Srg1 (GEO12018p1) in Drosophila melanogaster

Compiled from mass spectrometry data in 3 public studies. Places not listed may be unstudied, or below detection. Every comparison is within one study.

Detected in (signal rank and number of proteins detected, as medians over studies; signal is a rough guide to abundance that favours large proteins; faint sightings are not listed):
• prepupa; #3700 of 6900 (1 study)

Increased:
• indirect flight muscles of adult Drosophila melanogaster; salm knockdown vs wild type: 2.8-fold (n=2)

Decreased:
• fat body of third instar Drosophila melanogaster larvae; POLγ exonuclease-deficient mtDNA mutator vs tamas wild-type control: 4.1-fold (n=4)
• Drosophila melanogaster prepupae; Lsp2 knockdown vs control: 1.9-fold (n=6)